Bacteroides thetaiotaomicron BT_1335 (Folylpolyglutamate synthase)

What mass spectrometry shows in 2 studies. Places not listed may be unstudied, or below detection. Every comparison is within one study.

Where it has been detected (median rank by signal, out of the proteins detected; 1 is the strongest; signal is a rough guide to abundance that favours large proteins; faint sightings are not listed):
cultured cells | no. 1100 of 2100 (2 studies, 1000 to 1200)
cultured cells (Bacteroides thetaiotaomicron with Agathobacter rectalis) | no. 1100 of 2000 (1 study)

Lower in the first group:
whole cells of Bacteroides thetaiotaomicron VPI-5482; rokA (glucokinase) deletion vs wild type: 1.8-fold (n=5)
whole cells of Bacteroides thetaiotaomicron VPI-5482; rokA deletion in ppGpp0 background vs ppGpp0 alone: 1.8-fold (n=6)